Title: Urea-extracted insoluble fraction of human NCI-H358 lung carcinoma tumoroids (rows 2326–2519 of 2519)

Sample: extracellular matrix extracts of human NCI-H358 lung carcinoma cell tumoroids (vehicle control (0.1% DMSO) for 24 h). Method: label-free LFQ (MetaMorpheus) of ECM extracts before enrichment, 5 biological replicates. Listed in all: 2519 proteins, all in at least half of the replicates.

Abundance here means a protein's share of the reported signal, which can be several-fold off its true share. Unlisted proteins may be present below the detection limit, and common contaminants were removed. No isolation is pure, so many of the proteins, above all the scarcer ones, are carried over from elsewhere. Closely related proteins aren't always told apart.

2326. MRI1 Methylthioribose-1-phosphate isomerase: 18 ppm, detected in 4 of 5, usual location: nucleus and cytoplasm
2327. PAXX Protein PAXX: 18 ppm, usual location: nucleus and chromosome
2328. KPNA3 Importin subunit alpha-4: 18 ppm, usual location: cytoplasm and nucleus
2329. GAPVD1 GTPase-activating protein and VPS9 domain-containing protein 1: 18 ppm, usual location: membrane and endosome
2330. UCHL3 Ubiquitin carboxyl-terminal hydrolase isozyme L3: 18 ppm, detected in 3 of 5, usual location: cytoplasm
2331. ERAP1 Endoplasmic reticulum aminopeptidase 1: 18 ppm, usual location: endoplasmic reticulum
2332. TRAPPC5 Trafficking protein particle complex subunit 5: 17 ppm, detected in 4 of 5, usual location: Golgi and endoplasmic reticulum
2333. SLC1A1 Excitatory amino acid transporter 3: 17 ppm, usual location: cell membrane and apical cell membrane
2334. LPGAT1 Acyl-CoA:lysophosphatidylglycerol acyltransferase 1: 17 ppm, usual location: endoplasmic reticulum
2335. TIA1 Cytotoxic granule associated RNA binding protein TIA1: 17 ppm, usual location: nucleus and cytoplasm
2336. CHAMP1 Chromosome alignment-maintaining phosphoprotein 1: 17 ppm, usual location: nucleus and chromosome
2337. DAG1 Dystroglycan 1: 17 ppm, usual location: secreted and extracellular space
2338. RAB38 Ras-related protein Rab-38: 17 ppm, usual location: cell membrane and melanosome
2339. EMG1 Ribosomal RNA small subunit methyltransferase NEP1: 17 ppm, usual location: nucleus and nucleolus
2340. GEMIN5 Gem-associated protein 5: 17 ppm, detected in 4 of 5, usual location: nucleus and nucleoplasm
2341. LSM1 U6 snRNA-associated Sm-like protein LSm1: 17 ppm, usual location: cytoplasm and p-body
2342. PNO1 RNA-binding protein PNO1: 17 ppm, detected in 4 of 5, usual location: nucleus and nucleolus
2343. FAM98B Protein FAM98B: 17 ppm, detected in 3 of 5, usual location: nucleus and cytoplasm
2344. THUMPD1 THUMP domain-containing protein 1: 17 ppm, detected in 3 of 5
2345. SAR1A Small COPII coat GTPase SAR1A: 17 ppm, usual location: endoplasmic reticulum and Golgi
2346. MGAT2 Alpha-1,6-mannosyl-glycoprotein 2-beta-N-acetylglucosaminyltransferase: 17 ppm, detected in 4 of 5, usual location: Golgi
2347. RRM2 Ribonucleoside-diphosphate reductase subunit M2: 17 ppm, detected in 3 of 5, usual location: cytoplasm and nucleus
2348. FDXR NADPH:adrenodoxin oxidoreductase, mitochondrial: 17 ppm, usual location: mitochondrion
2349. ENOPH1 Enolase-phosphatase E1: 17 ppm, detected in 4 of 5, usual location: cytoplasm and nucleus
2350. ALAD Delta-aminolevulinic acid dehydratase: 17 ppm, detected in 4 of 5, usual location: cytoplasm and cytosol
2351. COG3 Conserved oligomeric Golgi complex subunit 3: 17 ppm, usual location: Golgi
2352. GEMIN4 Gem-associated protein 4: 17 ppm, usual location: cytoplasm and nucleus
2353. PDXK Pyridoxal kinase: 17 ppm, usual location: cytoplasm and cytosol
2354. NEDD4 E3 ubiquitin-protein ligase NEDD4: 16 ppm, usual location: cytoplasm and nucleus
2355. SRSF11 Serine/arginine-rich splicing factor 11: 16 ppm, usual location: nucleus
2356. MFSD6 Major facilitator superfamily domain-containing protein 6: 16 ppm, usual location: membrane
2357. ACTN3 Alpha-actinin-3: 16 ppm, detected in 4 of 5
2358. GNAO1 Guanine nucleotide-binding protein G(o) subunit alpha: 16 ppm, detected in 4 of 5, usual location: cell membrane and membrane
2359. MMS19 MMS19 nucleotide excision repair protein homolog: 16 ppm, detected in 4 of 5, usual location: nucleus and cytoplasm
2360. NAA25 N-alpha-acetyltransferase 25, NatB auxiliary subunit: 16 ppm, usual location: cytoplasm
2361. ILKAP Integrin-linked kinase-associated serine/threonine phosphatase 2C: 16 ppm, usual location: cytoplasm
2362. TNPO3 Transportin-3: 16 ppm, detected in 3 of 5, usual location: nucleus and cytoplasm
2363. KPNA1 Importin subunit alpha-5: 16 ppm, usual location: cytoplasm and nucleus
2364. SEC24A Protein transport protein Sec24A: 16 ppm, detected in 4 of 5, usual location: cytoplasmic vesicle and copii-coated vesicle membrane
2365. PPA2 Inorganic pyrophosphatase 2, mitochondrial: 16 ppm, detected in 3 of 5, usual location: mitochondrion
2366. IK Protein Red: 16 ppm, usual location: nucleus and nucleoplasm
2367. ALDH1B1 Aldehyde dehydrogenase X, mitochondrial: 16 ppm, detected in 4 of 5, usual location: mitochondrion
2368. ADPGK ADP-dependent glucokinase: 16 ppm, detected in 3 of 5, usual location: secreted
2369. PLCB3 1-phosphatidylinositol 4,5-bisphosphate phosphodiesterase beta-3: 15 ppm, usual location: cytoplasm and membrane
2370. NUTF2 Nuclear transport factor 2: 15 ppm, usual location: cytoplasm and cytosol
2371. PARL Presenilin-associated rhomboid-like protein, mitochondrial: 15 ppm, usual location: mitochondrion and nucleus
2372. TMEM14C Transmembrane protein 14C: 15 ppm, usual location: mitochondrion
2373. MEAK7 MTOR-associated protein MEAK7: 15 ppm, usual location: membrane and cytoplasm
2374. GTF2B Transcription initiation factor IIB: 15 ppm, usual location: nucleus and chromosome
2375. DDX20 Probable ATP-dependent RNA helicase DDX20: 15 ppm, detected in 4 of 5, usual location: cytoplasm and nucleus
2376. ECSIT Evolutionarily conserved signaling intermediate in Toll pathway, mitochondrial: 15 ppm, usual location: cytoplasm and nucleus
2377. TRMT10C tRNA methyltransferase 10 homolog C: 15 ppm, usual location: mitochondrion
2378. EIF2B5 Translation initiation factor eIF2B subunit epsilon: 14 ppm, detected in 4 of 5, usual location: cytoplasm and cytosol
2379. CEACAM1 Cell adhesion molecule CEACAM1: 14 ppm, usual location: cell membrane and lateral cell membrane
2380. SLC44A1 Choline transporter-like protein 1: 14 ppm, usual location: cell membrane and mitochondrion
2381. TRIM47 E3 ubiquitin-protein ligase TRIM47: 14 ppm, usual location: cytoplasm and nucleus
2382. TUBB8 Tubulin beta-8 chain: 14 ppm, detected in 3 of 5, usual location: cytoplasm and cytoskeleton
2383. PCDHB2 Protocadherin beta-2: 14 ppm, detected in 3 of 5, usual location: cell membrane
2384. UBE2L3 Ubiquitin-conjugating enzyme E2 L3: 14 ppm, usual location: nucleus and cytoplasm
2385. ACAT1 Acetyl-CoA acetyltransferase, mitochondrial: 14 ppm, usual location: mitochondrion
2386. NOVA1 RNA-binding protein Nova-1: 14 ppm, detected in 4 of 5, usual location: nucleus
2387. PRKACB cAMP-dependent protein kinase catalytic subunit beta: 14 ppm, usual location: cytoplasm and cell membrane
2388. BMP1 Bone morphogenetic protein 1: 14 ppm, usual location: Golgi and secreted
2389. ARFGAP3 ADP-ribosylation factor GTPase-activating protein 3: 14 ppm, detected in 4 of 5, usual location: cytoplasm and Golgi
2390. SNTB2 Beta-2-syntrophin: 14 ppm, usual location: membrane and cytoplasmic vesicle
2391. GOLM2 Protein GOLM2: 13 ppm, detected in 3 of 5, usual location: membrane
2392. CASP8 Caspase-8: 13 ppm, detected in 3 of 5, usual location: cytoplasm and nucleus
2393. CNOT1 CCR4-NOT transcription complex subunit 1: 13 ppm, usual location: cytoplasm and p-body
2394. EXOC7 Exocyst complex component 7: 13 ppm, detected in 3 of 5, usual location: cytoplasm and cytosol
2395. STX16 Syntaxin-16: 13 ppm, usual location: Golgi and cytoplasm
2396. PNKP Bifunctional polynucleotide phosphatase/kinase: 13 ppm, detected in 3 of 5, usual location: nucleus and chromosome
2397. AP3D1 AP-3 complex subunit delta-1: 13 ppm, usual location: cytoplasm and Golgi
2398. SEC24D Protein transport protein Sec24D: 13 ppm, detected in 4 of 5, usual location: cytoplasmic vesicle and copii-coated vesicle membrane
2399. HTATIP2 Protein HTATIP2: 13 ppm, usual location: cytoplasm
2400. PLXNB2 Plexin-B2: 13 ppm, usual location: cell membrane
2401. FDPS Farnesyl pyrophosphate synthase: 13 ppm, detected in 3 of 5, usual location: cytoplasm
2402. LARP4B La-related protein 4B: 13 ppm, detected in 4 of 5, usual location: cytoplasm and cytosol
2403. INPP4B Inositol polyphosphate 4-phosphatase type II: 13 ppm
2404. EPB41L5 Band 4.1-like protein 5: 13 ppm, usual location: cytoplasm and cell junction
2405. H2AC20 Histone H2A type 2-C: 13 ppm, detected in 3 of 5, usual location: nucleus and chromosome
2406. ITFG1 T-cell immunomodulatory protein: 13 ppm, usual location: secreted and membrane
2407. FAM114A1 Protein NOXP20: 13 ppm, detected in 4 of 5, usual location: cytoplasm
2408. MRPL10 Large ribosomal subunit protein uL10m: 13 ppm, detected in 4 of 5, usual location: mitochondrion
2409. RPA3 Replication protein A 14 kDa subunit: 13 ppm, usual location: nucleus
2410. ATP5F1B ATP synthase F(1) complex subunit beta, mitochondrial: 12 ppm, detected in 3 of 5, usual location: mitochondrion
2411. OSTF1 Osteoclast-stimulating factor 1: 12 ppm, usual location: cytoplasm
2412. ARIH2 E3 ubiquitin-protein ligase ARIH2: 12 ppm, usual location: nucleus and cytoplasm
2413. PLOD2 Procollagen-lysine,2-oxoglutarate 5-dioxygenase 2: 12 ppm, detected in 3 of 5, usual location: rough endoplasmic reticulum membrane
2414. NUP43 Nucleoporin Nup43: 12 ppm, detected in 3 of 5, usual location: chromosome and centromere
2415. RPL10L Ribosomal protein uL16-like: 12 ppm, detected in 4 of 5, usual location: cytoplasm
2416. NSUN5 28S rRNA (cytosine-C(5))-methyltransferase: 12 ppm, usual location: nucleus and nucleolus
2417. RIF1 Telomere-associated protein RIF1: 12 ppm, detected in 4 of 5, usual location: nucleus and chromosome
2418. SELENBP1 Methanethiol oxidase: 12 ppm, usual location: nucleus and cytoplasm
2419. CLSTN1 Calsyntenin-1: 12 ppm, detected in 4 of 5, usual location: postsynaptic cell membrane and endoplasmic reticulum
2420. WASF2 Actin-binding protein WASF2: 12 ppm, usual location: cytoplasm and cytoskeleton
2421. ACAP2 Arf-GAP with coiled-coil, ANK repeat and PH domain-containing protein 2: 12 ppm, detected in 4 of 5, usual location: cell membrane and endosome membrane
2422. TUBGCP2 Gamma-tubulin complex component 2: 11 ppm, usual location: cytoplasm and cytoskeleton
2423. HDAC1 Histone deacetylase 1: 11 ppm, detected in 4 of 5, usual location: nucleus
2424. MPG DNA-3-methyladenine glycosylase: 11 ppm, detected in 4 of 5, usual location: cytoplasm and mitochondrion
2425. VPS4B Vacuolar protein sorting-associated protein 4B: 11 ppm, usual location: late endosome membrane
2426. PPIH Peptidyl-prolyl cis-trans isomerase H: 11 ppm, usual location: nucleus and cytoplasm
2427. TRIP10 Cdc42-interacting protein 4: 11 ppm, detected in 4 of 5, usual location: cytoplasm and cytoskeleton
2428. GMPS GMP synthase [glutamine-hydrolyzing]: 11 ppm, detected in 3 of 5, usual location: cytoplasm and cytosol
2429. AFG2B ATPase family gene 2 protein homolog B: 11 ppm, usual location: cytoplasm and cytoskeleton
2430. ZNG1B Zinc-regulated GTPase metalloprotein activator 1B: 11 ppm, usual location: nucleus
2431. GUK1 Guanylate kinase: 11 ppm, detected in 3 of 5, usual location: photoreceptor inner segment and cytoplasm
2432. GIGYF2 GRB10-interacting GYF protein 2: 11 ppm, detected in 4 of 5
2433. PAPOLA Poly(A) polymerase alpha: 11 ppm, detected in 4 of 5, usual location: cytoplasm and nucleus
2434. TWF2 Twinfilin-2: 11 ppm, usual location: cytoplasm and cytoskeleton
2435. NSDHL Sterol-4-alpha-carboxylate 3-dehydrogenase, decarboxylating: 11 ppm, detected in 3 of 5, usual location: endoplasmic reticulum and lipid droplet
2436. UBE4A Ubiquitin conjugation factor E4 A: 11 ppm, detected in 3 of 5, usual location: cytoplasm
2437. VAV2 Guanine nucleotide exchange factor VAV2: 11 ppm, detected in 4 of 5
2438. COASY Bifunctional coenzyme A synthase: 11 ppm, usual location: cytoplasm and mitochondrion
2439. QSOX2 Sulfhydryl oxidase 2: 11 ppm, detected in 3 of 5, usual location: membrane and secreted
2440. AGPAT5 1-acyl-sn-glycerol-3-phosphate acyltransferase epsilon: 10 ppm, usual location: endoplasmic reticulum and nucleus
2441. RAB32 Ras-related protein Rab-32: 10 ppm, detected in 4 of 5, usual location: mitochondrion and cytoplasmic vesicle
2442. UGT8 2-hydroxyacylsphingosine 1-beta-galactosyltransferase: 10 ppm, usual location: membrane and endoplasmic reticulum
2443. FKBP9 Peptidyl-prolyl cis-trans isomerase FKBP9: 10 ppm, detected in 3 of 5, usual location: endoplasmic reticulum
2444. CD2AP CD2-associated protein: 10 ppm, detected in 3 of 5, usual location: cytoplasm and cytoskeleton
2445. NRP1 Neuropilin-1: 10 ppm, usual location: secreted and mitochondrion
2446. RAD50 DNA repair protein RAD50: 10 ppm, usual location: nucleus and chromosome
2447. SREK1 Splicing regulatory glutamine/lysine-rich protein 1: 9.9 ppm, usual location: nucleus
2448. ARF4 ADP-ribosylation factor 4: 9.6 ppm, usual location: Golgi and membrane
2449. MORC3 MORC family CW-type zinc finger protein 3: 9.4 ppm, detected in 4 of 5, usual location: nucleus and nucleoplasm
2450. GTF2E1 General transcription factor IIE subunit 1: 9.4 ppm, detected in 3 of 5, usual location: nucleus
2451. RHOG Rho-related GTP-binding protein RhoG: 9.4 ppm, detected in 4 of 5, usual location: cell membrane
2452. PARP4 Protein mono-ADP-ribosyltransferase PARP4: 9.3 ppm, usual location: cytoplasm and nucleus
2453. OGDH 2-oxoglutarate dehydrogenase complex component E1: 9.2 ppm, usual location: mitochondrion and nucleus
2454. MAP7D2 MAP7 domain-containing protein 2: 9.1 ppm, usual location: cytoplasm and cytoskeleton
2455. SELENOO Protein adenylyltransferase SelO, mitochondrial: 9.1 ppm, usual location: mitochondrion
2456. LAMB2 Laminin subunit beta-2: 9 ppm, usual location: secreted and extracellular space
2457. CSNK1D Casein kinase I isoform delta: 8.9 ppm, usual location: cytoplasm and nucleus
2458. COMMD2 COMM domain-containing protein 2: 8.6 ppm, usual location: cytoplasm
2459. SULT1A3 Sulfotransferase 1A3: 8.6 ppm, detected in 3 of 5, usual location: cytoplasm
2460. TSKU Tsukushi: 8.2 ppm, detected in 3 of 5, usual location: secreted
2461. CAPN5 Calpain-5: 7.9 ppm
2462. COPS7B COP9 signalosome complex subunit 7b: 7.9 ppm, usual location: cytoplasm and nucleus
2463. GALNT6 Polypeptide N-acetylgalactosaminyltransferase 6: 7.7 ppm, usual location: Golgi
2464. DDX50 ATP-dependent RNA helicase DDX50: 7.7 ppm, usual location: nucleus and nucleolus
2465. FAM20B Glycosaminoglycan xylosylkinase: 7.5 ppm, usual location: Golgi
2466. BAG5 BAG family molecular chaperone regulator 5: 7.4 ppm, detected in 3 of 5
2467. HPDL 4-hydroxyphenylpyruvate dioxygenase-like protein: 7.1 ppm, usual location: mitochondrion
2468. SNX4 Sorting nexin-4: 6.9 ppm, detected in 3 of 5, usual location: early endosome membrane
2469. RDX Radixin: 6.8 ppm, detected in 3 of 5, usual location: cell membrane and cytoplasm
2470. GOLT1B Vesicle transport protein GOT1B: 6.7 ppm, detected in 4 of 5, usual location: Golgi
2471. COQ6 Ubiquinone biosynthesis monooxygenase COQ6, mitochondrial: 6.7 ppm, usual location: mitochondrion and Golgi
2472. MAP7D1 MAP7 domain-containing protein 1: 6.5 ppm, usual location: cytoplasm and cytoskeleton
2473. MYCBP2 E3 ubiquitin-protein ligase MYCBP2: 6.4 ppm, detected in 3 of 5, usual location: nucleus and cell projection
2474. COG1 Conserved oligomeric Golgi complex subunit 1: 6.2 ppm, detected in 3 of 5, usual location: Golgi
2475. B4GALT1 Beta-1,4-galactosyltransferase 1: 6.1 ppm, detected in 4 of 5, usual location: Golgi and cell membrane
2476. CBS Cystathionine beta-synthase: 5.8 ppm, detected in 4 of 5, usual location: cytoplasm and nucleus
2477. PTCD1 Pentatricopeptide repeat-containing protein 1, mitochondrial: 5.6 ppm, detected in 4 of 5, usual location: mitochondrion
2478. CD274 Programmed cell death 1 ligand 1: 5.5 ppm, detected in 3 of 5, usual location: cell membrane and early endosome membrane
2479. RTL8C Retrotransposon Gag-like protein 8C: 5.4 ppm, detected in 3 of 5
2480. FAM98A Protein FAM98A: 4.9 ppm
2481. S100A9 Protein S100-A9: 4.8 ppm, usual location: secreted and cytoplasm
2482. SAE1 SUMO-activating enzyme subunit 1: 4.7 ppm, detected in 3 of 5, usual location: nucleus
2483. HDGFL2 Hepatoma-derived growth factor-related protein 2: 4.7 ppm, detected in 3 of 5, usual location: nucleus and cytoplasm
2484. TNS3 Tensin-3: 4.6 ppm, usual location: cell junction and focal adhesion
2485. GFM1 Elongation factor G, mitochondrial: 4.6 ppm, usual location: mitochondrion
2486. ELOA Elongin-A: 4.5 ppm, detected in 4 of 5, usual location: nucleus
2487. CPNE8 Copine-8: 4.4 ppm, detected in 3 of 5
2488. SLC4A7 Sodium bicarbonate cotransporter 3: 4.3 ppm, usual location: basolateral cell membrane and apical cell membrane
2489. MROH1 Maestro heat-like repeat-containing protein family member 1: 4 ppm, detected in 4 of 5, usual location: lysosome
2490. COMMD1 COMM domain-containing protein 1: 3.8 ppm, detected in 3 of 5, usual location: nucleus and cytoplasm
2491. EXOC3 Exocyst complex component 3: 3.7 ppm, detected in 4 of 5, usual location: cytoplasm and perinuclear region
2492. ILVBL 2-hydroxyacyl-CoA lyase 2: 3.7 ppm, usual location: endoplasmic reticulum
2493. YARS2 Tyrosine--tRNA ligase, mitochondrial: 3.6 ppm, detected in 3 of 5, usual location: mitochondrion
2494. NOC3L Nucleolar complex protein 3 homolog: 3.6 ppm, usual location: nucleus and nucleolus
2495. ACO1 Cytoplasmic aconitate hydratase: 3.5 ppm, detected in 3 of 5, usual location: cytoplasm and cytosol
2496. MX1 Interferon-induced GTP-binding protein Mx1: 3.4 ppm, detected in 4 of 5, usual location: cytoplasm and endoplasmic reticulum
2497. RAB3D Ras-related protein Rab-3D: 3.4 ppm, detected in 4 of 5, usual location: cell membrane
2498. CASK Peripheral plasma membrane protein CASK: 3.4 ppm, usual location: nucleus and cytoplasm
2499. DLG1 Disks large homolog 1: 3.4 ppm, detected in 3 of 5, usual location: cell membrane and basolateral cell membrane
2500. AFG2A ATPase family gene 2 protein homolog A: 3.3 ppm, detected in 3 of 5, usual location: cytoplasm and mitochondrion
2501. PKN2 Serine/threonine-protein kinase N2: 3.1 ppm, detected in 3 of 5, usual location: cytoplasm and nucleus
2502. H3Y1 Histone H3.Y: 3.1 ppm, usual location: nucleus and chromosome
2503. KIAA1217 Sickle tail protein homolog: 3 ppm, detected in 4 of 5, usual location: cytoplasm and cytoskeleton
2504. GOT1 Aspartate aminotransferase, cytoplasmic: 2.8 ppm, usual location: cytoplasm
2505. CTNNA2 Catenin alpha-2: 2.8 ppm, detected in 4 of 5, usual location: cell membrane and cytoplasm
2506. ESRP2 Epithelial splicing regulatory protein 2: 2.6 ppm, detected in 4 of 5, usual location: nucleus
2507. SYF2 Pre-mRNA-splicing factor SYF2: 2.3 ppm, detected in 4 of 5, usual location: nucleus
2508. MAP3K15 Mitogen-activated protein kinase kinase kinase 15: 2.1 ppm, detected in 3 of 5
2509. SDR39U1 Epimerase family protein SDR39U1: 1.7 ppm, detected in 4 of 5
2510. FLAD1 FAD synthase: 1.7 ppm, detected in 3 of 5, usual location: mitochondrion and cytoplasm
2511. VWA1 von Willebrand factor A domain-containing protein 1: 1.7 ppm, detected in 3 of 5, usual location: secreted and extracellular space
2512. NRBP1 Nuclear receptor-binding protein: 1.6 ppm, detected in 3 of 5, usual location: cytoplasm and cell cortex
2513. CKMT2 Creatine kinase S-type, mitochondrial: 1.5 ppm, detected in 3 of 5, usual location: mitochondrion
2514. H3C15 Histone H3.2: 1.4 ppm, detected in 3 of 5, usual location: nucleus and chromosome
2515. HSP90AB2P Putative heat shock protein HSP 90-beta 2: 1.2 ppm, detected in 3 of 5, usual location: cytoplasm
2516. OGA Protein O-GlcNAcase: 1.1 ppm, detected in 3 of 5, usual location: nucleus and cytoplasm
2517. TNKS2 Poly [ADP-ribose] polymerase tankyrase-2: 0.87 ppm, usual location: cytoplasm and Golgi
2518. PDE4DIP Myomegalin: 0.65 ppm, usual location: Golgi and cytoplasm
2519. CKMT1A Creatine kinase U-type, mitochondrial: 0.52 ppm, detected in 3 of 5, usual location: mitochondrion